## C4B63_55g66 – Amidase domain-containing protein, Trypanosoma cruzi

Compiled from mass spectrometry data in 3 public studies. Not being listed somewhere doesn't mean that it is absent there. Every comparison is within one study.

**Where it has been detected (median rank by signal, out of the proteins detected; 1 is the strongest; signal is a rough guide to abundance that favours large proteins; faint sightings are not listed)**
- trypomastigotes  #610 of 2300 (1 study)
- cultured cells (Trypanosoma cruzi with Rattus norvegicus)  #2200 of 3100 (1 study)

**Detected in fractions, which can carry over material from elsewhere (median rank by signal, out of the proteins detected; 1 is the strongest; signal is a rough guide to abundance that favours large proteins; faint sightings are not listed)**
- cultured cells, soluble fraction  #570 of 2000 (1 study)

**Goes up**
- metacyclic trypomastigotes vs epimastigotes [Trypanosoma cruzi Sylvio X10 metacyclic trypomastigotes purified from culture vs Trypanosoma cruzi Sylvio X10 epimastigotes from axenic culture]: 1.8-fold (n=4)
- amastigotes vs epimastigotes [Trypanosoma cruzi Sylvio X10 amastigotes purified from infected H9-C2 cardiomyocyte cultures vs Trypanosoma cruzi Sylvio X10 epimastigotes from axenic culture]: 2.2-fold (n=4)